## Pseudomonas aeruginosa Lipoprotein (PA3674)

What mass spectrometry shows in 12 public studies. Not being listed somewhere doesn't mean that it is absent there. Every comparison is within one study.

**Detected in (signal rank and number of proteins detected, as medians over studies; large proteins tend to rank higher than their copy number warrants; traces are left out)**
  cultured cells (Pseudomonas aeruginosa with Pseudomonas phage phiKZ) | rank 600 of 3000 (2 studies, 550 to 660)
  cultured cells | rank 640 of 3100 (8 studies, middle half 590 to 710)
  intracellular in epithelial cells (Pseudomonas aeruginosa with Homo sapiens) | rank 1100 of 4200 (1 study)
  cultured cells (Pseudomonas aeruginosa with Pseudomonas phage WCHPA-P1) | rank 1200 of 3400 (1 study)

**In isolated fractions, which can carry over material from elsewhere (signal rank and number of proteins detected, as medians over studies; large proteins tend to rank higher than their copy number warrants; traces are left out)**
  cultured cells, membranes | rank 72 of 430 (1 study)
  cultured cells, extracellular vesicles | rank 180 of 1200 (1 study)

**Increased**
  carbenicillin (4 h) vs untreated 4 h control — Pseudomonas aeruginosa clinical isolate LESB58 grown in cation-adjusted Mueller-Hinton broth — 4.4-fold (n=4)
  oxaborole-resistant mutant 5 vs wild type — Pseudomonas aeruginosa cultured in LB medium to early stationary phase — 2.4-fold (n=4)
  oxaborole-resistant mutant 7 vs wild type — Pseudomonas aeruginosa cultured in LB medium to early stationary phase — 2.4-fold (n=4)
  oxaborole-resistant mutant 10 vs wild type — Pseudomonas aeruginosa cultured in LB medium to early stationary phase — 2.9-fold (n=4)
  oxaborole-resistant mutant 11 vs wild type — Pseudomonas aeruginosa cultured in LB medium to early stationary phase — 2.8-fold (n=4)